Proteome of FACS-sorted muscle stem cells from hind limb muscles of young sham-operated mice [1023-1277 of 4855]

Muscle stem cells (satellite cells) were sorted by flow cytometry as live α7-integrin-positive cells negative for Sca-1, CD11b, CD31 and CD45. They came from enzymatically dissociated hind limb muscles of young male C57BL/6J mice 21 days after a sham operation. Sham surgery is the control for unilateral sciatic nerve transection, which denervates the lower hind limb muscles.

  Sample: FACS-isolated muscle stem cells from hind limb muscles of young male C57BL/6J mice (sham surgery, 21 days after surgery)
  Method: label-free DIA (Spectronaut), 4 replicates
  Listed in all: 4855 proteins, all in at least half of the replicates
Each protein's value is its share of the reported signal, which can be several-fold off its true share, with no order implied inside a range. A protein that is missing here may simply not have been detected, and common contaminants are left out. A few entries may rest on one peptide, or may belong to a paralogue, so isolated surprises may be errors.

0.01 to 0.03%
symbol	protein name
Abcc9	ATP-binding cassette sub-family C member 9
Acaa1a	3-ketoacyl-CoA thiolase A, peroxisomal
Acadsb	Short/branched chain specific acyl-CoA dehydrogenase, mitochondrial
Acly	ATP-citrate synthase
Acot13	Acyl-coenzyme A thioesterase 13
Actr3	Actin-related protein 3
Add3	Gamma-adducin
Ago2	Protein argonaute-2
Ahsa1	Activator of 90 kDa heat shock protein ATPase homolog 1
Aimp1	Aminoacyl tRNA synthase complex-interacting multifunctional protein 1
Ak2	Adenylate kinase 2, mitochondrial
Akap9	A-kinase anchor protein 9
Ank3	Ankyrin-3
Apoo	MICOS complex subunit Mic26
Aprt	Adenine phosphoribosyltransferase
Arf4	ADP-ribosylation factor 4
Arf6	ADP-ribosylation factor 6
Arid1a	AT-rich interactive domain-containing protein 1A
Arl3	ADP-ribosylation factor-like protein 3
Arpc2	Actin-related protein 2/3 complex subunit 2
Atp1b2	Sodium/potassium-transporting ATPase subunit beta-2
Atp5mj	ATP synthase F(0) complex subunit j, mitochondrial
Baz1b	Tyrosine-protein kinase BAZ1B
Bcap31	B-cell receptor-associated protein 31
Bcat2	Branched-chain-amino-acid aminotransferase, mitochondrial
Bclaf1	Bcl-2-associated transcription factor 1
Blvra	Biliverdin reductase A
Camk2d	Calcium/calmodulin-dependent protein kinase type II subunit delta
Cavin3	Caveolae-associated protein 3
Cbx5	Chromobox protein homolog 5
Cd63	CD63 antigen
Cd81	CD81 antigen
Chd4	Chromodomain-helicase-DNA-binding protein 4
Chlsn	Cholesin
Chodl	Chondrolectin
Cisd1	CDGSH iron-sulfur domain-containing protein 1
Clec16a	Protein CLEC16A
Cnpy2	Protein canopy homolog 2
Cobll1	Cordon-bleu protein-like 1
Cog5	Conserved oligomeric Golgi complex subunit 5
Col4a1	Collagen alpha-1(IV) chain
Comt	Catechol O-methyltransferase
Copb2	Coatomer subunit beta'
Copg2	Coatomer subunit gamma-2
Cops2	COP9 signalosome complex subunit 2
Cops5	COP9 signalosome complex subunit 5
Cp	Ceruloplasmin
Cpne1	Copine-1
Cpne3	Copine-3
Cpsf6	Cleavage and polyadenylation specificity factor subunit 6
Crk	Adapter molecule crk
Csnk2a1	Casein kinase II subunit alpha
Ctsb	Cathepsin B
Cybc1	Cytochrome b-245 chaperone 1
Cyp4b1	Cytochrome P450 4B1
Dazap1	DAZ-associated protein 1
Ddx42	ATP-dependent RNA helicase DDX42
Ddx46	Probable ATP-dependent RNA helicase DDX46
Dguok	Deoxyguanosine kinase, mitochondrial
Dnajc3	DnaJ homolog subfamily C member 3
Dnajc8	DnaJ homolog subfamily C member 8
Dr1	Protein Dr1
Dsp	Desmoplakin
Dtd2	D-aminoacyl-tRNA deacylase 2
Dync1li1	Cytoplasmic dynein 1 light intermediate chain 1
Dynll1	Dynein light chain 1, cytoplasmic
Dynll2	Dynein light chain 2, cytoplasmic
Echdc1	Ethylmalonyl-CoA decarboxylase
Eea1	Early endosome antigen 1
Egfr	Epidermal growth factor receptor
Eif2s3y	Eukaryotic translation initiation factor 2 subunit 3, Y-linked
Eif3a	Eukaryotic translation initiation factor 3 subunit A
Eif3e	Eukaryotic translation initiation factor 3 subunit E
Eif3h	Eukaryotic translation initiation factor 3 subunit H
Eif3j1/Eif3j2	Eukaryotic translation initiation factor 3 subunit J-A
Eif4a2	Eukaryotic initiation factor 4A-II
Eprs1	Bifunctional glutamate/proline--tRNA ligase
Fasn	Fatty acid synthase
Fech	Ferrochelatase, mitochondrial
Fgf2	Fibroblast growth factor 2
Fis1	Mitochondrial fission 1 protein
Fkbp3	Peptidyl-prolyl cis-trans isomerase FKBP3
Flot2	Flotillin-2
Frg1	Protein FRG1
G3bp1	Ras GTPase-activating protein-binding protein 1
Gbe1	1,4-alpha-glucan-branching enzyme
Glipr2	Golgi-associated plant pathogenesis-related protein 1
Gng12	Guanine nucleotide-binding protein G(I)/G(S)/G(O) subunit gamma-12
Gsta4	Glutathione S-transferase A4
Gtf2i	General transcription factor II-I
H6pd	GDH/6PGL endoplasmic bifunctional protein
Hars1	Histidine--tRNA ligase, cytoplasmic
Hexim1	Protein HEXIM1
Hnrnpul1	Heterogeneous nuclear ribonucleoprotein U-like protein 1
Hps4	BLOC-3 complex member HPS4
Hsd17b12	Very-long-chain 3-oxoacyl-CoA reductase
Hspa4	Heat shock 70 kDa protein 4
Htatsf1	17S U2 SnRNP complex component HTATSF1
Ifitm2	Interferon-induced transmembrane protein 2
Igf2r	Cation-independent mannose-6-phosphate receptor
Itpa	Inosine triphosphate pyrophosphatase
Josd1	Josephin-1
Kif1c	Kinesin-like protein KIF1C
Kif5b	Kinesin-1 heavy chain
Klc2	Kinesin light chain 2
Lama4	Laminin subunit alpha-4
Lgr4	Leucine-rich repeat-containing G-protein coupled receptor 4
Lrpprc	Leucine-rich PPR motif-containing protein, mitochondrial
Lsm3	U6 snRNA-associated Sm-like protein LSm3
Lsm8	U6 snRNA-associated Sm-like protein LSm8
Luc7l3	Luc7-like protein 3
Lypla1	Acyl-protein thioesterase 1
Macrod1	ADP-ribose glycohydrolase MACROD1
Mat1a	S-adenosylmethionine synthase isoform type-1
Mat2a	S-adenosylmethionine synthase isoform type-2
Mb	Myoglobin
Mbnl1	Muscleblind-like protein 1
Mlec	Malectin
Mtch2	Mitochondrial carrier homolog 2
Myef2	Myelin expression factor 2
Nars1	Asparagine--tRNA ligase, cytoplasmic
Ncald	Neurocalcin-delta
Ncam1	Neural cell adhesion molecule 1
Ndufa12	NADH dehydrogenase [ubiquinone] 1 alpha subcomplex subunit 12
Ndufa6	NADH dehydrogenase [ubiquinone] 1 alpha subcomplex subunit 6
Ndufa7	NADH dehydrogenase [ubiquinone] 1 alpha subcomplex subunit 7
Ndufb10	NADH dehydrogenase [ubiquinone] 1 beta subcomplex subunit 10
Ndufb4	NADH dehydrogenase [ubiquinone] 1 beta subcomplex subunit 4
Ndufb9	NADH dehydrogenase [ubiquinone] 1 beta subcomplex subunit 9
Ndufs2	NADH dehydrogenase [ubiquinone] iron-sulfur protein 2, mitochondrial
Ndufv3	NADH dehydrogenase [ubiquinone] flavoprotein 3, mitochondrial
Nes	Nestin
Nherf1	Na(+)/H(+) exchange regulatory cofactor NHE-RF1
Nomo1	BOS complex subunit NOMO1
Nop10	H/ACA ribonucleoprotein complex subunit 3
Npepps	Puromycin-sensitive aminopeptidase
Nup93	Nuclear pore complex protein Nup93
Ociad1	OCIA domain-containing protein 1
Ola1	Obg-like ATPase 1
Osbpl5	Oxysterol-binding protein-related protein 5
P4ha1	Prolyl 4-hydroxylase subunit alpha-1
Pacsin3	Protein kinase C and casein kinase II substrate protein 3
Paics	Bifunctional phosphoribosylaminoimidazole carboxylase/phosphoribosylaminoimidazole succinocarboxamide synthetase
Pax7	Paired box protein Pax-7
Pccb	Propionyl-CoA carboxylase beta chain, mitochondrial
Pcna	Proliferating cell nuclear antigen
Pdap1	28 kDa heat- and acid-stable phosphoprotein
Pdk1	[Pyruvate dehydrogenase (acetyl-transferring)] kinase isozyme 1, mitochondrial
Pdxk	Pyridoxal kinase
Pgrmc2	Membrane-associated progesterone receptor component 2
Phf5a	PHD finger-like domain-containing protein 5A
Phpt1	14 kDa phosphohistidine phosphatase
Plpbp	Pyridoxal phosphate homeostasis protein
Plxnd1	Plexin-D1
Polr2b	DNA-directed RNA polymerase II subunit RPB2
Polr2e	DNA-directed RNA polymerases I, II, and III subunit RPABC1
Ppa2	Inorganic pyrophosphatase 2, mitochondrial
Ppm1g	Protein phosphatase 1G
Ppp1cc	Serine/threonine-protein phosphatase PP1-gamma catalytic subunit
Ppp1r12a	Protein phosphatase 1 regulatory subunit 12A
Ppp1r7	Protein phosphatase 1 regulatory subunit 7
Ppp6c	Serine/threonine-protein phosphatase 6 catalytic subunit
Pqbp1	Polyglutamine-binding protein 1
Prep	Prolyl endopeptidase
Prmt1	Protein arginine N-methyltransferase 1
Prpf31	U4/U6 small nuclear ribonucleoprotein Prp31
Prpf40a	Pre-mRNA-processing factor 40 homolog A
Prpf6	Pre-mRNA-processing factor 6
Psmb5	Proteasome subunit beta type-5
Psmb7	Proteasome subunit beta type-7
Psmc1	26S proteasome regulatory subunit 4
Psmc3	26S proteasome regulatory subunit 6A
Psmc5	26S proteasome regulatory subunit 8
Psmd5	26S proteasome non-ATPase regulatory subunit 5
Psmd6	26S proteasome non-ATPase regulatory subunit 6
Ptgr2	Prostaglandin reductase 2
Ptpn9	Tyrosine-protein phosphatase non-receptor type 9
Rab10	Ras-related protein Rab-10
Rab14	Ras-related protein Rab-14
Rab1b	Ras-related protein Rab-1B
Rab21	Ras-related protein Rab-21
Rangap1	Ran GTPase-activating protein 1
Rars1	Arginine--tRNA ligase, cytoplasmic
Rbm14	RNA-binding protein 14
Rbm25	RNA-binding protein 25
Rbm39	RNA-binding protein 39
Rcn2	Reticulocalbin-2
Rhog	Rho-related GTP-binding protein RhoG
Rida	2-iminobutanoate/2-iminopropanoate deaminase
Rpl34	Large ribosomal subunit protein eL34
Rpl36a	Large ribosomal subunit protein eL42
Rprd1b	Regulation of nuclear pre-mRNA domain-containing protein 1B
Rps15	Small ribosomal subunit protein uS19
Rps6ka3	Ribosomal protein S6 kinase alpha-3
Rrp12	RRP12-like protein
RTRAF	RNA transcription, translation and transport factor protein
Safb	Scaffold attachment factor B1
Sap18	Histone deacetylase complex subunit SAP18
Sart3	Spliceosome associated factor 3, U4/U6 recycling protein
Sbds	Ribosome maturation protein SBDS
Sec22b	Vesicle-trafficking protein SEC22b
Sec23a	Protein transport protein Sec23A
Sec31a	Protein transport protein Sec31A
Septin4	Septin-4
Sf1	Splicing factor 1
Sf3a1	Splicing factor 3A subunit 1
Sf3b6	Splicing factor 3B subunit 6
Sgta	Small glutamine-rich tetratricopeptide repeat-containing protein alpha
Sh3bgrl3	SH3 domain-binding glutamic acid-rich-like protein 3
Sh3gl1	Endophilin-A2
Slc3a2	Amino acid transporter heavy chain SLC3A2
Snrpb/Snrpn	Small nuclear ribonucleoprotein-associated protein B
Snrpe	Small nuclear ribonucleoprotein E
Snta1	Alpha-1-syntrophin
Snx3	Sorting nexin-3
Sorbs2	Sorbin and SH3 domain-containing protein 2
Spcs1	Signal peptidase complex subunit 1
Speg	Striated muscle-specific serine/threonine-protein kinase
Srrm2	Serine/arginine repetitive matrix protein 2
Srsf6	Serine/arginine-rich splicing factor 6
Stx12	Syntaxin-12
Suclg2	Succinate--CoA ligase [GDP-forming] subunit beta, mitochondrial
Sugt1	Protein SGT1 homolog
Sumo1	Small ubiquitin-related modifier 1
Swap70	Switch-associated protein 70
Syne2	Nesprin-2
Tbca	Tubulin-specific chaperone A
Thnsl2	Threonine synthase-like 2
Tjp1	Tight junction protein 1
Tma7	Translation machinery-associated protein 7
Tmed4	Transmembrane emp24 domain-containing protein 4
Tmem201	Transmembrane protein 201
Tmod3	Tropomodulin-3
Tmtc3	Protein O-mannosyl-transferase TMTC3
Tmx1	Thioredoxin-related transmembrane protein 1
Tpr	Nucleoprotein TPR
Tpt1	Translationally-controlled tumor protein
Trappc11	Trafficking protein particle complex subunit 11
Tst	Thiosulfate sulfurtransferase
Ttn	Titin
Twf1	Twinfilin-1
Ube2d3/Ube2d2	Ubiquitin-conjugating enzyme E2 D3
Uqcrh	Cytochrome b-c1 complex subunit 6, mitochondrial
Usp14	Ubiquitin carboxyl-terminal hydrolase 14
Usp7	Ubiquitin carboxyl-terminal hydrolase 7
Vps26a	Vacuolar protein sorting-associated protein 26A
Vps29	Vacuolar protein sorting-associated protein 29
Vwa5a	von Willebrand factor A domain-containing protein 5A
Wars1	Tryptophan--tRNA ligase, cytoplasmic
Xpo1	Exportin-1
Yars1	Tyrosine--tRNA ligase, cytoplasmic
Yy1	Transcriptional repressor protein YY1
Zhx3	Zinc fingers and homeoboxes protein 3
Zmpste24	CAAX prenyl protease 1 homolog
Znf207	BUB3-interacting and GLEBS motif-containing protein ZNF207